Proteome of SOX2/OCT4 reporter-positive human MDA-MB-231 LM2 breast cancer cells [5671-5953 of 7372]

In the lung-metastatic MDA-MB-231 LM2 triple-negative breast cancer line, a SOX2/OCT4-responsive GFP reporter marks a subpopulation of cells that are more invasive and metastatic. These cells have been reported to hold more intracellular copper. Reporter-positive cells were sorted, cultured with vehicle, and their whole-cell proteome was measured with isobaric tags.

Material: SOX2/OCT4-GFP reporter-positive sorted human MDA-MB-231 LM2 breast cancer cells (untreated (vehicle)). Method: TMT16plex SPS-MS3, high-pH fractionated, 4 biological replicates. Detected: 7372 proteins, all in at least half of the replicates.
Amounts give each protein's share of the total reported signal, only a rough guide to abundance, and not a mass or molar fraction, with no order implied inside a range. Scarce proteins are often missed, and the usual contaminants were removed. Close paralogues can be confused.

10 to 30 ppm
{"Symbol": "A0A384NL93", "Name": "Epididymis secretory sperm binding protein"}
{"Symbol": "ACTR1B", "Name": "Beta-centractin"}
{"Symbol": "ADAT2", "Name": "tRNA-specific adenosine deaminase 2"}
{"Symbol": "ADPRM", "Name": "Manganese-dependent ADP-ribose/CDP-alcohol diphosphatase"}
{"Symbol": "ALS2", "Name": "ALS2"}
{"Symbol": "AMZ2", "Name": "Archaemetzincin-2"}
{"Symbol": "ANKRD13C", "Name": "Ankyrin repeat domain-containing protein 13C"}
{"Symbol": "AP1S1", "Name": "AP complex subunit sigma"}
{"Symbol": "AP5B1", "Name": "AP-5 complex subunit beta-1"}
{"Symbol": "APEX2", "Name": "DNA-(apurinic or apyrimidinic site) lyase"}
{"Symbol": "ARHGAP11A", "Name": "Rho GTPase-activating protein 11A"}
{"Symbol": "ARHGAP22", "Name": "Rho GTPase-activating protein 22"}
{"Symbol": "ARL5A", "Name": "ADP-ribosylation factor-like protein 5A"}
{"Symbol": "ASDURF", "Name": "ASNSD1 upstream open reading frame protein"}
{"Symbol": "ATG101", "Name": "Autophagy-related protein 101"}
{"Symbol": "ATOX1", "Name": "Copper transport protein ATOX1"}
{"Symbol": "ATP13A2", "Name": "Polyamine-transporting ATPase 13A2"}
{"Symbol": "BANF1", "Name": "Barrier to autointegration factor 1, isoform CRA_a"}
{"Symbol": "BCOR-RARA", "Name": "BCL6 corepressor/retinoic acid receptor alpha fusion protein"}
{"Symbol": "BLOC1S3", "Name": "Biogenesis of lysosome-related organelles complex 1 subunit 3"}
{"Symbol": "BRI3BP", "Name": "BRI3-binding protein"}
{"Symbol": "BRPF1", "Name": "Peregrin"}
{"Symbol": "C10orf2", "Name": "Mitochondrial twinkle protein"}
{"Symbol": "C12orf57", "Name": "Protein C10"}
{"Symbol": "C2orf16", "Name": "SPATA31 subfamily H member 1"}
{"Symbol": "C2orf76", "Name": "UPF0538 protein C2orf76"}
{"Symbol": "C6orf47", "Name": "Uncharacterized protein C6orf47"}
{"Symbol": "CA12", "Name": "Carbonic anhydrase 12"}
{"Symbol": "CALM2", "Name": "Calmodulin-2"}
{"Symbol": "CC2D2A", "Name": "Coiled-coil and C2 domain-containing protein 2A"}
{"Symbol": "CCDC174", "Name": "Coiled-coil domain-containing protein 174"}
{"Symbol": "CDA", "Name": "Cytidine deaminase"}
{"Symbol": "CELF2", "Name": "cDNA FLJ50653, highly similar to Rattus norvegicus CUG triplet repeat, RNA binding protein 2 (Cugbp2), mRNA"}
{"Symbol": "CEP164", "Name": "Centrosomal protein of 164 kDa"}
{"Symbol": "CEP89", "Name": "Centrosomal protein of 89 kDa"}
{"Symbol": "CHEK2", "Name": "Serine/threonine-protein kinase Chk2"}
{"Symbol": "CHPF2", "Name": "Chondroitin sulfate glucuronyltransferase"}
{"Symbol": "CLOCK", "Name": "Circadian locomoter output cycles protein kaput"}
{"Symbol": "CMC2", "Name": "COX assembly mitochondrial protein 2 homolog"}
{"Symbol": "CNNM4", "Name": "Metal transporter CNNM4"}
{"Symbol": "COL12A1", "Name": "Collagen alpha-1(XII) chain"}
{"Symbol": "COL4A2", "Name": "cDNA FLJ56433, highly similar to Collagen alpha-2(IV) chain"}
{"Symbol": "COQ6", "Name": "Coenzyme Q6 homolog, monooxygenase (Yeast), isoform CRA_a"}
{"Symbol": "CORO2A", "Name": "Coronin-2A"}
{"Symbol": "COX15", "Name": "Heme A synthase COX15"}
{"Symbol": "COX7A2L", "Name": "Cytochrome c oxidase subunit 7A2-like, mitochondrial"}
{"Symbol": "CPEB2", "Name": "Cytoplasmic polyadenylation element-binding protein 2"}
{"Symbol": "CTBP1", "Name": "C-terminal binding protein 1"}
{"Symbol": "CTDSP1", "Name": "Carboxy-terminal domain RNA polymerase II polypeptide A small phosphatase 1"}
{"Symbol": "CUTC", "Name": "Copper homeostasis protein cutC homolog"}
{"Symbol": "DCAF11", "Name": "DDB1- and CUL4-associated factor 11"}
{"Symbol": "DCAF12", "Name": "DDB1- and CUL4-associated factor 12"}
{"Symbol": "DDHD2", "Name": "Triacylglycerol hydrolase DDHD2"}
{"Symbol": "DENND4B", "Name": "DENN domain-containing protein 4B"}
{"Symbol": "DERL1", "Name": "Derlin"}
{"Symbol": "DERL2", "Name": "Derlin-2"}
{"Symbol": "DHCR7", "Name": "cDNA FLJ77740, highly similar to Homo sapiens 7-dehydrocholesterol reductase, mRNA"}
{"Symbol": "DKK1", "Name": "Dickkopf-like protein 1"}
{"Symbol": "DMD", "Name": "Dystrophin"}
{"Symbol": "DNM1", "Name": "Dynamin-1"}
{"Symbol": "DPCD", "Name": "Protein DPCD"}
{"Symbol": "DPP8", "Name": "Dipeptidyl peptidase 8"}
{"Symbol": "DSC2", "Name": "cDNA FLJ55716, highly similar to Desmocollin-2"}
{"Symbol": "DYM", "Name": "Dymeclin"}
{"Symbol": "EEF1AKMT4", "Name": "EEF1A lysine methyltransferase 4"}
{"Symbol": "EFNB2", "Name": "Ephrin-B2"}
{"Symbol": "EIF5A2", "Name": "Eukaryotic translation initiation factor 5A-2"}
{"Symbol": "EXOSC5", "Name": "Exosome complex component RRP46"}
{"Symbol": "FANCA", "Name": "Fanconi anemia group A protein"}
{"Symbol": "FAT4", "Name": "Protocadherin Fat 4"}
{"Symbol": "FBXO21", "Name": "F-box protein 21, isoform CRA_c"}
{"Symbol": "FBXO42", "Name": "F-box protein 42, isoform CRA_a"}
{"Symbol": "FGFR1", "Name": "Fibroblast growth factor receptor 1"}
{"Symbol": "FIRRM", "Name": "FIGNL1-interacting regulator of recombination and mitosis"}
{"Symbol": "FIS1", "Name": "Mitochondrial fission 1 protein"}
{"Symbol": "FNIP1", "Name": "Folliculin-interacting protein 1"}
{"Symbol": "FOXJ3", "Name": "Forkhead box protein J3"}
{"Symbol": "FOXP4", "Name": "Forkhead box protein P4"}
{"Symbol": "FOXRED1", "Name": "FAD-dependent oxidoreductase domain-containing protein 1"}
{"Symbol": "FPGS", "Name": "Folylpolyglutamate synthase, mitochondrial"}
{"Symbol": "FRMD5", "Name": "FERM domain-containing protein 5"}
{"Symbol": "G6PC3", "Name": "Glucose-6-phosphatase 3"}
{"Symbol": "GAB1", "Name": "GRB2-associated-binding protein 1"}
{"Symbol": "GID8", "Name": "Glucose-induced degradation protein 8 homolog"}
{"Symbol": "GMFG", "Name": "Glia maturation factor gamma"}
{"Symbol": "GNAT2", "Name": "Guanine nucleotide-binding protein G(t) subunit alpha-2"}
{"Symbol": "GON4L", "Name": "GON-4-like protein"}
{"Symbol": "GPATCH2", "Name": "G patch domain-containing protein 2"}
{"Symbol": "GPBP1L1", "Name": "Vasculin-like protein 1"}
{"Symbol": "GPT2", "Name": "Glutamic pyruvate transaminase (Alanine aminotransferase) 2, isoform CRA_b"}
{"Symbol": "GSTM4", "Name": "Testis tissue sperm-binding protein Li 60n"}
{"Symbol": "GTSE1", "Name": "G2 and S phase-expressed protein 1"}
{"Symbol": "GYPC", "Name": "Glycophorin-C"}
{"Symbol": "HIRA", "Name": "Protein HIRA"}
{"Symbol": "HNRNPCL1", "Name": "Heterogeneous nuclear ribonucleoprotein C-like 1"}
{"Symbol": "HPS5", "Name": "BLOC-2 complex member HPS5"}
{"Symbol": "HSCB", "Name": "Iron-sulfur cluster co-chaperone protein HscB"}
{"Symbol": "HSDL1", "Name": "Inactive hydroxysteroid dehydrogenase-like protein 1"}
{"Symbol": "HSF2", "Name": "Heat shock factor protein 2"}
{"Symbol": "HSPA12A", "Name": "Heat shock 70 kDa protein 12A"}
{"Symbol": "IFT52", "Name": "Intraflagellar transport protein 52 homolog"}
{"Symbol": "IGFBP1", "Name": "Insulin-like growth factor binding protein 1"}
{"Symbol": "IRAK4", "Name": "cDNA, FLJ95044, highly similar to Homo sapiens interleukin-1 receptor-associated kinase 4 (IRAK4), mRNA"}
{"Symbol": "IRF2", "Name": "Interferon regulatory factor 2"}
{"Symbol": "JMY", "Name": "Junction-mediating and -regulatory protein"}
{"Symbol": "KCTD18", "Name": "cDNA FLJ76153, highly similar to Homo sapiens potassium channel tetramerisation domain containing 18 (KCTD18), mRNA"}
{"Symbol": "KDELR2", "Name": "ER lumen protein-retaining receptor 2"}
{"Symbol": "KIAA0586", "Name": ""}
{"Symbol": "KIF24", "Name": "Kinesin-like protein KIF24"}
{"Symbol": "KMT5A", "Name": "N-lysine methyltransferase KMT5A"}
{"Symbol": "LAGE3", "Name": "EKC/KEOPS complex subunit LAGE3"}
{"Symbol": "LAPTM4A", "Name": "Lysosomal-associated transmembrane protein 4A"}
{"Symbol": "LAPTM5", "Name": "Lysosomal-associated transmembrane protein 5"}
{"Symbol": "LDB1", "Name": "LIM domain-binding protein 1"}
{"Symbol": "LIF", "Name": "Leukemia inhibitory factor"}
{"Symbol": "LOC402478", "Name": "Similar to RP9 protein"}
{"Symbol": "LRIG2", "Name": "Leucine-rich repeats and immunoglobulin-like domains protein 2"}
{"Symbol": "LRMDA", "Name": "Leucine-rich melanocyte differentiation-associated protein"}
{"Symbol": "LSMD1", "Name": "N-alpha-acetyltransferase 38, NatC auxiliary subunit"}
{"Symbol": "MACIR", "Name": "Macrophage immunometabolism regulator"}
{"Symbol": "MAN2A2", "Name": "Alpha-mannosidase 2x"}
{"Symbol": "MARCHF5", "Name": "E3 ubiquitin-protein ligase MARCHF5"}
{"Symbol": "MCUR1", "Name": "Mitochondrial calcium uniporter regulator 1"}
{"Symbol": "MEAF6", "Name": "Chromatin modification-related protein MEAF6"}
{"Symbol": "MECR", "Name": "Enoyl-[acyl-carrier-protein] reductase, mitochondrial"}
{"Symbol": "MED18", "Name": "Mediator of RNA polymerase II transcription subunit 18"}
{"Symbol": "MED25", "Name": "Mediator of RNA polymerase II transcription subunit 25"}
{"Symbol": "MED31", "Name": "Mediator of RNA polymerase II transcription subunit 31"}
{"Symbol": "MEX3D", "Name": "RNA-binding protein MEX3D"}
{"Symbol": "MFAP3", "Name": "Microfibril-associated glycoprotein 3"}
{"Symbol": "MGRN1", "Name": "E3 ubiquitin-protein ligase MGRN1"}
{"Symbol": "MIEN1", "Name": "Migration and invasion enhancer 1"}
{"Symbol": "MMADHC", "Name": "Cobalamin trafficking protein CblD"}
{"Symbol": "MNAT1", "Name": "CDK-activating kinase assembly factor MAT1"}
{"Symbol": "MRM1", "Name": "rRNA methyltransferase 1, mitochondrial"}
{"Symbol": "MRPL27", "Name": "39S ribosomal protein L27, mitochondrial"}
{"Symbol": "MRPS16", "Name": "Small ribosomal subunit protein bS16m"}
{"Symbol": "MRPS18A", "Name": "39S ribosomal protein S18a, mitochondrial"}
{"Symbol": "MRPS18C", "Name": "Mitochondrial ribosomal protein S18C, isoform CRA_b"}
{"Symbol": "MRPS21", "Name": "Small ribosomal subunit protein bS21m"}
{"Symbol": "MSANTD2", "Name": "Myb/SANT-like DNA-binding domain-containing protein 2"}
{"Symbol": "MSMO1", "Name": "Methylsterol monooxygenase 1"}
{"Symbol": "MTHFSD", "Name": "Methenyltetrahydrofolate synthase domain-containing protein"}
{"Symbol": "MTMR10", "Name": "Myotubularin related protein 10 isoform C"}
{"Symbol": "MTPN", "Name": "Myotrophin"}
{"Symbol": "MYH14", "Name": "Myosin-14"}
{"Symbol": "NARG2", "Name": "NMDA receptor regulated 2, isoform CRA_b"}
{"Symbol": "NCOA6", "Name": "Nuclear receptor coactivator 6"}
{"Symbol": "NCS1", "Name": "Neuronal calcium sensor 1"}
{"Symbol": "NDUFB8", "Name": "NADH dehydrogenase [ubiquinone] 1 beta subcomplex subunit 8, mitochondrial"}
{"Symbol": "NGRN", "Name": "Neugrin"}
{"Symbol": "NOL12", "Name": ""}
{"Symbol": "NR2C2AP", "Name": "Nuclear receptor 2C2-associated protein"}
{"Symbol": "NUDCD2", "Name": "NudC domain-containing protein 2"}
{"Symbol": "OCC1", "Name": "Overexpressed in colon carcinoma 1 protein"}
{"Symbol": "OSTM1", "Name": "Osteopetrosis-associated transmembrane protein 1"}
{"Symbol": "OTUD3", "Name": "OTU domain-containing protein 3"}
{"Symbol": "OVCA2", "Name": "Esterase OVCA2"}
{"Symbol": "PACC1", "Name": "Proton-activated chloride channel"}
{"Symbol": "PAGR1", "Name": "PAXIP1-associated glutamate-rich protein 1"}
{"Symbol": "PAPOLG", "Name": "Poly(A) polymerase gamma"}
{"Symbol": "PARP10", "Name": ""}
{"Symbol": "PBX2", "Name": "Pre-B-cell leukemia transcription factor 2"}
{"Symbol": "PCGF2", "Name": "Polycomb group ring finger 2, isoform CRA_b"}
{"Symbol": "PDLIM3", "Name": "PDZ and LIM domain protein 3"}
{"Symbol": "PEX13", "Name": "Peroxisomal membrane protein PEX13"}
{"Symbol": "PHF20", "Name": "PHD finger protein 20"}
{"Symbol": "PIAS4", "Name": "cDNA FLJ12419 fis, clone MAMMA1003047, highly similar to Protein inhibitor of activated STAT protein 4"}
{"Symbol": "PIGA", "Name": "Phosphatidylinositol N-acetylglucosaminyltransferase subunit A"}
{"Symbol": "PITPNM1", "Name": "Membrane-associated phosphatidylinositol transfer protein 1"}
{"Symbol": "PKD2", "Name": "Polycystin-2"}
{"Symbol": "PKMYT1", "Name": "Membrane-associated tyrosine- and threonine-specific cdc2-inhibitory kinase"}
{"Symbol": "PKNOX1", "Name": "PKNOX1 protein"}
{"Symbol": "POLI", "Name": "DNA polymerase iota"}
{"Symbol": "POLR3D", "Name": "DNA-directed RNA polymerase III subunit RPC4"}
{"Symbol": "POM121C", "Name": "Nuclear envelope pore membrane protein POM 121C"}
{"Symbol": "PPIL1", "Name": "Peptidyl-prolyl cis-trans isomerase-like 1"}
{"Symbol": "PPP1R11", "Name": "E3 ubiquitin-protein ligase PPP1R11"}
{"Symbol": "PPP2R5B", "Name": "Serine/threonine-protein phosphatase 2A 56 kDa regulatory subunit beta isoform"}
{"Symbol": "PPP3CB", "Name": "Serine/threonine-protein phosphatase 2B catalytic subunit beta isoform"}
{"Symbol": "PRELID3B", "Name": "PRELI domain containing protein 3B"}
{"Symbol": "PRKACB", "Name": "cAMP-dependent protein kinase catalytic subunit beta"}
{"Symbol": "PROCR", "Name": "Endothelial protein C receptor"}
{"Symbol": "PSMG3", "Name": "Proteasome assembly chaperone 3"}
{"Symbol": "PTPRA", "Name": "Receptor-type tyrosine-protein phosphatase alpha"}
{"Symbol": "PUS3", "Name": "tRNA pseudouridine(38/39) synthase"}
{"Symbol": "PVRL2", "Name": "Polio virus related protein 2, alpha isoform"}
{"Symbol": "Q96LE1", "Name": "Cyclin-dependent kinase inhibitor isoform"}
{"Symbol": "RAB3D", "Name": "cDNA, FLJ94098, highly similar to Homo sapiens RAB3D, member RAS oncogene family (RAB3D), mRNA"}
{"Symbol": "RAD54B", "Name": "DNA repair and recombination protein RAD54B"}
{"Symbol": "RAMAC", "Name": "RNA guanine-N7 methyltransferase activating subunit"}
{"Symbol": "RAPGEF2", "Name": "Rap guanine nucleotide exchange factor 2"}
{"Symbol": "RAVER2", "Name": "Ribonucleoprotein PTB-binding 2"}
{"Symbol": "RBBP8", "Name": "DNA endonuclease RBBP8"}
{"Symbol": "RBM4B", "Name": "RNA-binding protein 4B"}
{"Symbol": "RHOC", "Name": "Rho-related GTP-binding protein RhoC"}
{"Symbol": "RILP", "Name": "Rab-interacting lysosomal protein"}
{"Symbol": "RLF", "Name": "Zinc finger protein Rlf"}
{"Symbol": "RLIG1", "Name": "RNA ligase 1"}
{"Symbol": "RNF4", "Name": "E3 ubiquitin-protein ligase RNF4"}
{"Symbol": "RPL26", "Name": "Large ribosomal subunit protein uL24"}
{"Symbol": "RPP21", "Name": ""}
{"Symbol": "RPS28", "Name": "Small ribosomal subunit protein eS28"}
{"Symbol": "RXRA", "Name": "Retinoic acid receptor RXR-alpha"}
{"Symbol": "S100A2", "Name": "Protein S100-A2"}
{"Symbol": "SAA1", "Name": "Serum amyloid A-1 protein"}
{"Symbol": "SBF2", "Name": "Myotubularin-related protein 13"}
{"Symbol": "SCD5", "Name": "Stearoyl-CoA desaturase 5"}
{"Symbol": "SCHIP1", "Name": "cDNA, FLJ95509, highly similar to Homo sapiens schwannomin interacting protein 1 (SCHIP1), mRNA"}
{"Symbol": "SCO1", "Name": "Protein SCO1 homolog, mitochondrial"}
{"Symbol": "SECTM1", "Name": "cDNA FLJ77863, highly similar to Homo sapiens secreted and transmembrane 1 (SECTM1), mRNA"}
{"Symbol": "SETMAR", "Name": "cDNA FLJ54643, highly similar to Homo sapiens SET domain and mariner transposase fusion gene (SETMAR), mRNA"}
{"Symbol": "SF3B5", "Name": "Splicing factor 3B subunit 5"}
{"Symbol": "SHQ1", "Name": "Protein SHQ1 homolog"}
{"Symbol": "SHROOM1", "Name": "Protein Shroom1"}
{"Symbol": "SIRT5", "Name": "NAD-dependent protein deacylase sirtuin-5, mitochondrial"}
{"Symbol": "SKI", "Name": "Ski oncogene"}
{"Symbol": "SLC11A2", "Name": "Natural resistance-associated macrophage protein 2"}
{"Symbol": "SLC12A6", "Name": "Solute carrier family 12 member 6"}
{"Symbol": "SLC25A4", "Name": "ADP/ATP translocase 1"}
{"Symbol": "SLC30A7", "Name": "Zinc transporter 7"}
{"Symbol": "SLC35F2", "Name": "Solute carrier family 35 member F2"}
{"Symbol": "SLC41A3", "Name": "Solute carrier family 41 member 3"}
{"Symbol": "SMCR8", "Name": "Guanine nucleotide exchange protein SMCR8"}
{"Symbol": "SNRNP48", "Name": "U11/U12 small nuclear ribonucleoprotein 48 kDa protein"}
{"Symbol": "SNX29", "Name": "Sorting nexin-29"}
{"Symbol": "SNX30", "Name": "Sorting nexin-30"}
{"Symbol": "SP110", "Name": "Sp110 nuclear body protein"}
{"Symbol": "SPANXD", "Name": "SPANX-D"}
{"Symbol": "SPC24", "Name": "Kinetochore protein Spc24"}
{"Symbol": "SPOUT1", "Name": "28S rRNA (uridine-N(3))-methyltransferase"}
{"Symbol": "SS18L1", "Name": "cDNA FLJ58470, highly similar to SS18-like protein 1"}
{"Symbol": "ST3GAL4", "Name": "CMP-N-acetylneuraminate-beta-galactosamide-alpha-2,3-sialyltransferase 4"}
{"Symbol": "STK17B", "Name": "STK17B protein"}
{"Symbol": "STX2", "Name": "Syntaxin-2"}
{"Symbol": "STXBP5", "Name": "Syntaxin binding protein 5 (Tomosyn)"}
{"Symbol": "SUCO", "Name": "SUN domain-containing ossification factor"}
{"Symbol": "SYNGR2", "Name": "Synaptogyrin"}
{"Symbol": "SYNPO", "Name": "SYNPO protein"}
{"Symbol": "SZRD1", "Name": "SUZ RNA-binding domain-containing"}
{"Symbol": "TAB2", "Name": "TGF-beta-activated kinase 1 and MAP3K7-binding protein 2"}
{"Symbol": "TADA3", "Name": "Transcriptional adapter 3"}
{"Symbol": "TBC1D25", "Name": "TBC1 domain family, member 25"}
{"Symbol": "TBP", "Name": "cDNA FLJ51920, highly similar to TATA-box-binding protein"}
{"Symbol": "TCF7L2", "Name": "Transcription factor 7 like 2 isoform E4"}
{"Symbol": "TEP1", "Name": "Telomerase protein component 1"}
{"Symbol": "TFDP2", "Name": "Transcription factor Dp-2"}
{"Symbol": "TFPI", "Name": "Tissue factor pathway inhibitor"}
{"Symbol": "TIMM17B", "Name": "Mitochondrial import inner membrane translocase subunit Tim17-B"}
{"Symbol": "TMA7", "Name": "Translation machinery-associated protein 7"}
{"Symbol": "TMCO6", "Name": "Transmembrane and coiled-coil domain-containing protein 6"}
{"Symbol": "TMED8", "Name": "Protein TMED8"}
{"Symbol": "TMEM168", "Name": "Uncharacterized protein"}
{"Symbol": "TMEM38B", "Name": "Trimeric intracellular cation channel type B"}
{"Symbol": "TMEM97", "Name": "Sigma intracellular receptor 2"}
{"Symbol": "TOR3A", "Name": "Epididymis secretory sperm binding protein"}
{"Symbol": "TPP1", "Name": "cDNA FLJ58558, highly similar to Tripeptidyl-peptidase 1"}
{"Symbol": "TRAPPC1", "Name": "Trafficking protein particle complex subunit 1"}
{"Symbol": "TRDMT1", "Name": "DNA cytosine-5 methyltransferase 2 isoform G"}
{"Symbol": "TRNAU1AP", "Name": "tRNA selenocysteine 1-associated protein 1"}
{"Symbol": "TSPAN4", "Name": "Tetraspanin-4"}
{"Symbol": "TTN", "Name": "Titin"}
{"Symbol": "TUBE1", "Name": "Tubulin epsilon chain"}
{"Symbol": "TUFT1", "Name": "cDNA FLJ58031, highly similar to Tuftelin"}
{"Symbol": "TXNDC15", "Name": "Thioredoxin domain-containing protein 15"}
{"Symbol": "UBE2F", "Name": "NEDD8-conjugating enzyme UBE2F"}
{"Symbol": "UCK1", "Name": "Uridine-cytidine kinase 1"}
{"Symbol": "UQCC2", "Name": "Ubiquinol-cytochrome-c reductase complex assembly factor 2"}
{"Symbol": "USP33", "Name": "Ubiquitin carboxyl-terminal hydrolase 33"}
{"Symbol": "UXT", "Name": "Protein UXT"}
{"Symbol": "VEGFA", "Name": "Vascular endothelial growth factor A"}
{"Symbol": "VPS37C", "Name": "cDNA FLJ61465, highly similar to Homo sapiens vacuolar protein sorting 37C (VPS37C), mRNA"}
{"Symbol": "VSNL1", "Name": "Visinin-like protein 1"}
{"Symbol": "WIPF2", "Name": "WAS/WASL-interacting protein family member 2"}
{"Symbol": "WIPI2", "Name": "WD repeat domain phosphoinositide-interacting protein 2"}
{"Symbol": "WWC3", "Name": "WWC3 protein"}
{"Symbol": "XPNPEP3", "Name": "Xaa-Pro aminopeptidase 3"}
{"Symbol": "XPR1", "Name": "Solute carrier family 53 member 1"}
{"Symbol": "YAE1D1", "Name": "cDNA, FLJ95848"}
{"Symbol": "ZBTB14", "Name": "cDNA, FLJ93740, highly similar to Homo sapiens zinc finger protein 161 homolog (mouse) (ZFP161), mRNA"}
{"Symbol": "ZBTB21", "Name": "Zinc finger and BTB domain-containing protein 21"}
{"Symbol": "ZDHHC2", "Name": "Palmitoyltransferase"}
{"Symbol": "ZNF428", "Name": "Zinc finger protein 428"}